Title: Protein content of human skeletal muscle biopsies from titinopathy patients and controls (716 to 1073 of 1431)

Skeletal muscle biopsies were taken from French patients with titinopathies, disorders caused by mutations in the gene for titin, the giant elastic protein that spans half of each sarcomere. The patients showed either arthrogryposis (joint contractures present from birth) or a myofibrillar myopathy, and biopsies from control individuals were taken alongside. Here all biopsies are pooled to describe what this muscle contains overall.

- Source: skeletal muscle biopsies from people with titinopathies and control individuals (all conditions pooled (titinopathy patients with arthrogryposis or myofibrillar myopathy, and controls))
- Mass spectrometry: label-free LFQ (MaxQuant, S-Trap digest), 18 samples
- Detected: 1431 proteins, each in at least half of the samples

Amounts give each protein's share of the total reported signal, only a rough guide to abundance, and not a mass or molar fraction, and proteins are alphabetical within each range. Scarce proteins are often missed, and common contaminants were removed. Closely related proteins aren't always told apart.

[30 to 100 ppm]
gene	name
ABHD14B	Putative protein-lysine deacylase ABHD14B
ABLIM2	Actin-binding LIM protein 2
ACADSB	Short/branched chain specific acyl-CoA dehydrogenase, mitochondrial
ACOT1	Acyl-coenzyme A thioesterase 1
ACOT13	Acyl-coenzyme A thioesterase 13
ACTR1B	Beta-centractin
ACTR2	Actin-related protein 2
ACTR3	Actin-related protein 3
ADH1C	Alcohol dehydrogenase 1C
ADHFE1	Hydroxyacid-oxoacid transhydrogenase, mitochondrial
AHSA1	Activator of 90 kDa heat shock protein ATPase homolog 1
AKR1C3	Aldo-keto reductase family 1 member C3
AKR7A2	Aflatoxin B1 aldehyde reductase member 2
ALDH1B1	Aldehyde dehydrogenase X, mitochondrial
ALDH3A2	Aldehyde dehydrogenase family 3 member A2
ALDH6A1	Methylmalonate-semialdehyde/malonate-semialdehyde dehydrogenase [acylating], mitochondrial
AMBP	Protein AMBP
ANXA4	Annexin A4
APOD	Apolipoprotein D
APOE	Apolipoprotein E
APOO	MICOS complex subunit MIC26
APOOL	MICOS complex subunit MIC27
APRT	Adenine phosphoribosyltransferase
ARL8B/ARL8A	ADP-ribosylation factor-like protein 8B
ARMT1	Damage-control phosphatase ARMT1
ARPC1A	Actin-related protein 2/3 complex subunit 1A
ARPC4	Actin-related protein 2/3 complex subunit 4
ASAH1	Acid ceramidase
ASPH	Aspartyl/asparaginyl beta-hydroxylase
ASS1	Argininosuccinate synthase
ATIC	Bifunctional purine biosynthesis protein ATIC
ATP5ME	ATP synthase F(0) complex subunit e, mitochondrial
BCAT2	Branched-chain-amino-acid aminotransferase, mitochondrial
BDH1	D-beta-hydroxybutyrate dehydrogenase, mitochondrial
BDH2	Dehydrogenase/reductase SDR family member 6
BLMH	Bleomycin hydrolase
BLVRA	Biliverdin reductase A
BSG	Basigin
BTF3	Transcription factor BTF3
BTF3L4	Transcription factor BTF3 homolog 4
BZW2	eIF5-mimic protein 1
C11orf54	Ester hydrolase C11orf54
CAB39	Calcium-binding protein 39
CACNA1S	Voltage-dependent L-type calcium channel subunit alpha-1S
CACNB1	Voltage-dependent L-type calcium channel subunit beta-1
CALU	Calumenin
CAMK2B	Calcium/calmodulin-dependent protein kinase type II subunit beta
CAMK2G	Calcium/calmodulin-dependent protein kinase type II subunit gamma
CAND1	Cullin-associated NEDD8-dissociated protein 1
CAV3	Caveolin-3
CAVIN2	Caveolae-associated protein 2
CCT7	T-complex protein 1 subunit eta
CCT8	T-complex protein 1 subunit theta
CD59	CD59 glycoprotein
CD9	CD9 antigen
CDV3	Protein CDV3 homolog
CFB	Complement factor B
CFH	Complement factor H
CHCHD2/CHCHD2P9	Coiled-coil-helix-coiled-coil-helix domain-containing protein 2
CILP	Cartilage intermediate layer protein 1
CLIP1	CAP-Gly domain-containing linker protein 1
CMA1	Chymase
CMPK1	UMP-CMP kinase
CNBP	CCHC-type zinc finger nucleic acid binding protein
COL5A1	Collagen alpha-1(V) chain
COMT	Catechol O-methyltransferase
COPS2	COP9 signalosome complex subunit 2
COPS4	COP9 signalosome complex subunit 4
COPS6	COP9 signalosome complex subunit 6
COPS7A	COP9 signalosome complex subunit 7a
COQ3	Ubiquinone biosynthesis O-methyltransferase, mitochondrial
COQ5	2-methoxy-6-polyprenyl-1,4-benzoquinol methylase, mitochondrial
COQ6	Ubiquinone biosynthesis monooxygenase COQ6, mitochondrial
COQ7	NADPH-dependent 3-demethoxyubiquinone 3-hydroxylase, mitochondrial
CPA3	Mast cell carboxypeptidase A
CPT2	Carnitine O-palmitoyltransferase 2, mitochondrial
CRIP2	Cysteine-rich protein 2
CSRP1	Cysteine and glycine-rich protein 1
CUTC	Copper homeostasis protein cutC homolog
CYB5B	Cytochrome b5 type B
DAG1	Dystroglycan 1
DBI	Acyl-CoA-binding protein
DCTN1	Dynactin subunit 1
DDOST	Dolichyl-diphosphooligosaccharide--protein glycosyltransferase 48 kDa subunit
DDX39B/DDX39A	Spliceosome RNA helicase DDX39B
DDX3X/DDX3Y	ATP-dependent RNA helicase DDX3X
DGLUCY	D-glutamate cyclase, mitochondrial
DHRS7	Dehydrogenase/reductase SDR family member 7
DHRS7B	Dehydrogenase/reductase SDR family member 7B
DHRS7C	Dehydrogenase/reductase SDR family member 7C
DNAJB6	DnaJ homolog subfamily B member 6
DNM1L	Dynamin-1-like protein
DNPEP	Aspartyl aminopeptidase
DNPH1	5-hydroxymethyl-dUMP N-hydrolase
DPP3	Dipeptidyl peptidase 3
DSTN	Destrin
DTNA	Dystrobrevin alpha
EDF1	Endothelial differentiation-related factor 1
EIF2S3/EIF2S3B	Eukaryotic translation initiation factor 2 subunit 3
EIF3G	Eukaryotic translation initiation factor 3 subunit G
EIF4G1	Eukaryotic translation initiation factor 4 gamma 1
EIF5	Eukaryotic translation initiation factor 5
ELOB	Elongin-B
ELOC	Elongin-C
ENDOD1	Endonuclease domain-containing 1 protein
ENOPH1	Enolase-phosphatase E1
EPB41	Protein 4.1
EPDR1	Mammalian ependymin-related protein 1
EPRS1	Bifunctional glutamate/proline--tRNA ligase
ESYT1	Extended synaptotagmin-1
F2	Prothrombin
FARSA	Phenylalanine--tRNA ligase alpha subunit
FARSB	Phenylalanine--tRNA ligase beta subunit
FBLN5	Fibulin-5
FHOD1	FH1/FH2 domain-containing protein 1
FITM1	Fat storage-inducing transmembrane protein 1
FLOT1	Flotillin-1
FTH1	Ferritin heavy chain
FUNDC2	FUN14 domain-containing protein 2
FXR1	RNA-binding protein FXR1
GDI1	Rab GDP dissociation inhibitor alpha
GLOD4	Glyoxalase domain-containing protein 4
GLUD1/GLUD2	Glutamate dehydrogenase 1, mitochondrial
GNAI2	Guanine nucleotide-binding protein G(i) subunit alpha-2
GNB1	Guanine nucleotide-binding protein G(I)/G(S)/G(T) subunit beta-1
GNB2	Guanine nucleotide-binding protein G(I)/G(S)/G(T) subunit beta-2
GPD2	Glycerol-3-phosphate dehydrogenase, mitochondrial
GPX1	Glutathione peroxidase 1
GPX4	Phospholipid hydroperoxide glutathione peroxidase GPX4
GRB2	Growth factor receptor-bound protein 2
GSS	Glutathione synthetase
GSTK1	Glutathione S-transferase kappa 1
GSTT1	Glutathione S-transferase theta-1
H1-4	Histone H1.4
HBG2	Hemoglobin subunit gamma-2
HDGF	Hepatoma-derived growth factor
HDHD2	Haloacid dehalogenase-like hydrolase domain-containing protein 2
HDHD5	Haloacid dehalogenase-like hydrolase domain-containing 5
HMGB2	High mobility group protein B2
HNRNPA3	Heterogeneous nuclear ribonucleoprotein A3
HNRNPC/HNRNPCL4/HNRNPCL1/…	Heterogeneous nuclear ribonucleoproteins C1/C2
HNRNPH3	Heterogeneous nuclear ribonucleoprotein H3
HNRNPL	Heterogeneous nuclear ribonucleoprotein L
HNRNPM	Heterogeneous nuclear ribonucleoprotein M
HRG	Histidine-rich glycoprotein
HSD17B12	Very-long-chain 3-oxoacyl-CoA reductase
HUWE1	E3 ubiquitin-protein ligase HUWE1
IAH1	Isoamyl acetate-hydrolyzing esterase 1 homolog
IDH1	Isocitrate dehydrogenase [NADP] cytoplasmic
IDH3B	Isocitrate dehydrogenase [NAD] subunit beta, mitochondrial
IDH3G	Isocitrate dehydrogenase [NAD] subunit gamma, mitochondrial
IGKV3-11/IGKV3D-11	Immunoglobulin kappa variable 3-11
IGLV1-47/IGLV1-44	Immunoglobulin lambda variable 1-47
IGLV3-21/IGLV3-9	Immunoglobulin lambda variable 3-21
ILF2	Interleukin enhancer-binding factor 2
IPO7	Importin-7
ISOC2	Isochorismatase domain-containing protein 2
ITGA7	Integrin alpha-7
ITIH1	Inter-alpha-trypsin inhibitor heavy chain H1
ITIH2	Inter-alpha-trypsin inhibitor heavy chain H2
ITIH4	Inter-alpha-trypsin inhibitor heavy chain H4
IVD	Isovaleryl-CoA dehydrogenase, mitochondrial
JPH1	Junctophilin-1
JUP	Junction plakoglobin
KARS1	Lysine--tRNA ligase
KGD4	Alpha-ketoglutarate dehydrogenase component 4
KIF4A	Chromosome-associated kinesin KIF4A
KIF5B	Kinesin-1 heavy chain
KPNA3	Importin subunit alpha-4
L2HGDH	L-2-hydroxyglutarate dehydrogenase, mitochondrial
LACTB	Serine beta-lactamase-like protein LACTB, mitochondrial
LAMA5	Laminin subunit alpha-5
LAP3	Cytosol aminopeptidase
LMAN1	Protein ERGIC-53
LMNB2	Lamin-B2
LMOD3	Leiomodin-3
LONP1	Lon protease homolog, mitochondrial
LRP1	Prolow-density lipoprotein receptor-related protein 1
LRRC20	Leucine-rich repeat-containing protein 20
LRRC47	Leucine-rich repeat-containing protein 47
LTA4H	Leukotriene A-4 hydrolase
LYPLA1	Acyl-protein thioesterase 1
MAP2K1	Dual specificity mitogen-activated protein kinase kinase 1
MAP2K2	Dual specificity mitogen-activated protein kinase kinase 2
MAP2K3	Dual specificity mitogen-activated protein kinase kinase 3
MAP3K20	Mitogen-activated protein kinase kinase kinase 20
MAPK12	Mitogen-activated protein kinase 12
MAPRE2	Microtubule-associated protein RP/EB family member 2
MAPT	Microtubule-associated protein tau
ME2	NAD-dependent malic enzyme, mitochondrial
MICOS10	MICOS complex subunit MIC10
MLIP	Muscular LMNA-interacting protein
MPC2	Mitochondrial pyruvate carrier 2
MT-ND1	NADH-ubiquinone oxidoreductase chain 1
MT-ND5	NADH-ubiquinone oxidoreductase chain 5
MYL6	Myosin light polypeptide 6
MYLK	Myosin light chain kinase, smooth muscle
MYO18A	Unconventional myosin-XVIIIa
MYO1C	Unconventional myosin-Ic
NAP1L1	Nucleosome assembly protein 1-like 1
NAXD	ATP-dependent (S)-NAD(P)H-hydrate dehydratase
NAXE	NAD(P)H-hydrate epimerase
NDUFB6	NADH dehydrogenase [ubiquinone] 1 beta subcomplex subunit 6
NDUFB7	NADH dehydrogenase [ubiquinone] 1 beta subcomplex subunit 7
NIPSNAP3A	Protein NipSnap homolog 3A
NPLOC4	Nuclear protein localization protein 4 homolog
NT5C1A	Cytosolic 5'-nucleotidase 1A
NT5C3A	Cytosolic 5'-nucleotidase 3A
OXCT1	Succinyl-CoA:3-ketoacid coenzyme A transferase 1, mitochondrial
OXSR1	Serine/threonine-protein kinase OSR1
PA2G4	Proliferation-associated protein 2G4
PABPC4	Polyadenylate-binding protein 4
PAFAH1B1	Platelet-activating factor acetylhydrolase IB subunit beta
PAK2/PAK1	Serine/threonine-protein kinase PAK 2
PBXIP1	Pre-B-cell leukemia transcription factor-interacting protein 1
PCBD1	Pterin-4-alpha-carbinolamine dehydratase
PCBD2	Pterin-4-alpha-carbinolamine dehydratase 2
PCBP2/PCBP3	Poly(rC)-binding protein 2
PDAP1	28 kDa heat- and acid-stable phosphoprotein
PDCD6IP	Programmed cell death 6-interacting protein
PFKL	ATP-dependent 6-phosphofructokinase, liver type
PGP	Glycerol-3-phosphate phosphatase
PHKA1	Phosphorylase b kinase regulatory subunit alpha, skeletal muscle isoform
PHKG1	Phosphorylase b kinase gamma catalytic chain, skeletal muscle/heart isoform
PIN1	Peptidyl-prolyl cis-trans isomerase NIMA-interacting 1
PLCD4	1-phosphatidylinositol 4,5-bisphosphate phosphodiesterase delta-4
PLG	Plasminogen
PLIN2	Perilipin-2
PLIN5	Perilipin-5
PNPO	Pyridoxine-5'-phosphate oxidase
PPA1	Inorganic pyrophosphatase
PPIB	Peptidyl-prolyl cis-trans isomerase B
PPP1R12B	Protein phosphatase 1 regulatory subunit 12B
PPP1R7	Protein phosphatase 1 regulatory subunit 7
PPP2R2A	Serine/threonine-protein phosphatase 2A 55 kDa regulatory subunit B alpha isoform
PPP3CB/PPP3CA	Serine/threonine-protein phosphatase 2B catalytic subunit beta isoform
PRKRA	Interferon-inducible double-stranded RNA-dependent protein kinase activator A
PROB1	Proline-rich basic protein 1
PRPS1/PRPS2	Ribose-phosphate pyrophosphokinase 1
PSMA4	Proteasome subunit alpha type-4
PSMB7	Proteasome subunit beta type-7
PSMC1	26S proteasome regulatory subunit 4
PSMC2	26S proteasome regulatory subunit 7
PSMC4	26S proteasome regulatory subunit 6B
PSMD13	26S proteasome non-ATPase regulatory subunit 13
PSMD14	26S proteasome non-ATPase regulatory subunit 14
PSMD2	26S proteasome non-ATPase regulatory subunit 2
PSMD4	26S proteasome non-ATPase regulatory subunit 4
PSMD7	26S proteasome non-ATPase regulatory subunit 7
PSME1	Proteasome activator complex subunit 1
PSME2	Proteasome activator complex subunit 2
PTPA	Serine/threonine-protein phosphatase 2A activator
RAB11B/RAB11A	Ras-related protein Rab-11B
RAB14	Ras-related protein Rab-14
RAB1B	Ras-related protein Rab-1B
RAB21	Ras-related protein Rab-21
RAB2A/RAB2B	Ras-related protein Rab-2A
RAB5B/RAB5A	Ras-related protein Rab-5B
RAB7A	Ras-related protein Rab-7a
RAD23A	UV excision repair protein RAD23 homolog A
RARS1	Arginine--tRNA ligase, cytoplasmic
RBM3	RNA-binding protein 3
RDX	Radixin
RPL10A	Large ribosomal subunit protein uL1
RPL11	Large ribosomal subunit protein uL5
RPL12	Large ribosomal subunit protein uL11
RPL13	Large ribosomal subunit protein eL13
RPL13A	Large ribosomal subunit protein uL13
RPL14	Large ribosomal subunit protein eL14
RPL15	Large ribosomal subunit protein eL15
RPL17	Large ribosomal subunit protein uL22
RPL21	Large ribosomal subunit protein eL21
RPL23	Large ribosomal subunit protein uL14
RPL24	Large ribosomal subunit protein eL24
RPL35A	Large ribosomal subunit protein eL33
RPL38	Large ribosomal subunit protein eL38
RPL3L	Ribosomal protein uL3-like
RPL5	Large ribosomal subunit protein uL18
RPL6	Large ribosomal subunit protein eL6
RPL7	Large ribosomal subunit protein uL30
RPL7A	Large ribosomal subunit protein eL8
RPL9	Large ribosomal subunit protein uL6
RPLP2	Large ribosomal subunit protein P2
RPS11	Small ribosomal subunit protein uS17
RPS12	Small ribosomal subunit protein eS12
RPS14	Small ribosomal subunit protein uS11
RPS15	Small ribosomal subunit protein uS19
RPS15A	Small ribosomal subunit protein uS8
RPS16	Small ribosomal subunit protein uS9
RPS18	Small ribosomal subunit protein uS13
RPS2	Small ribosomal subunit protein uS5
RPS21	Small ribosomal subunit protein eS21
RPS25	Small ribosomal subunit protein eS25
RPS26/RPS26P11	Small ribosomal subunit protein eS26
RPS4X/RPS4Y1	Small ribosomal subunit protein eS4, X isoform
RPS5	Small ribosomal subunit protein uS7
RPS6	Small ribosomal subunit protein eS6
RPS9	Small ribosomal subunit protein uS4
RSU1	Ras suppressor protein 1
RTN3	Reticulon-3
S100A10	Protein S100-A10
SAMM50	Sorting and assembly machinery component 50 homolog
SAR1A	Small COPII coat GTPase SAR1A
SBDS	Ribosome maturation protein SBDS
SDR39U1	Epimerase family protein SDR39U1
SEPTIN7	Septin-7
SERBP1	SERPINE1 mRNA-binding protein 1
SERPINF1	Pigment epithelium-derived factor
SERPINF2	Alpha-2-antiplasmin
SGCD	Delta-sarcoglycan
SLC25A20	Mitochondrial carnitine/acylcarnitine carrier protein
SLC2A1	Solute carrier family 2, facilitated glucose transporter member 1
SLIRP	SRA stem-loop-interacting RNA-binding protein, mitochondrial
SOD3	Extracellular superoxide dismutase [Cu-Zn]
SPEG	Striated muscle preferentially expressed protein kinase
SPR	Sepiapterin reductase
SRP14	Signal recognition particle 14 kDa protein
SSBP1	Single-stranded DNA-binding protein, mitochondrial
STAC3	SH3 and cysteine-rich domain-containing protein 3
SUMO2/SUMO4/SUMO3	Small ubiquitin-related modifier 2
SUN1	SUN domain-containing protein 1
TACO1	Translational activator of cytochrome c oxidase 1
TALDO1	Transaldolase
TBCA	Tubulin-specific chaperone A
TCP1	T-complex protein 1 subunit alpha
TGM2	Protein-glutamine gamma-glutamyltransferase 2
TKT	Transketolase
TMEM11	Transmembrane protein 11, mitochondrial
TMEM143	Transmembrane protein 143
TNS1	Tensin-1
TNXB	Tenascin-X
TOLLIP	Toll-interacting protein
TOM1	Target of Myb1 membrane trafficking protein
TOMM70	Mitochondrial import receptor subunit TOM70
TRAP1	Heat shock protein 75 kDa, mitochondrial
TRDN	Triadin
TRIM54	Tripartite motif-containing protein 54
TRIP10	Cdc42-interacting protein 4
TXNDC17	Thioredoxin domain-containing protein 17
TXNRD1	Thioredoxin reductase 1, cytoplasmic
UBE2V1	Ubiquitin-conjugating enzyme E2 variant 1
UBXN1	UBX domain-containing protein 1
UGGT1	UDP-glucose:glycoprotein glucosyltransferase 1
UQCRH	Cytochrome b-c1 complex subunit 6, mitochondrial
USO1	General vesicular transport factor p115
VCAN	Versican core protein
XRCC5	X-ray repair cross-complementing protein 5
XRCC6	X-ray repair cross-complementing protein 6
YWHAH	14-3-3 protein eta

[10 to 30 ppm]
gene	protein
ATP1A1	Sodium/potassium-transporting ATPase subunit alpha-1
C4BPA	C4b-binding protein alpha chain
EIF3I	Eukaryotic translation initiation factor 3 subunit I
MAP2K6	Dual specificity mitogen-activated protein kinase kinase 6
PEPD	Xaa-Pro dipeptidase
PSMD8	26S proteasome non-ATPase regulatory subunit 8
RNF123	E3 ubiquitin-protein ligase RNF123
SCRN2	Secernin-2
SDHC	Succinate dehydrogenase cytochrome b560 subunit, mitochondrial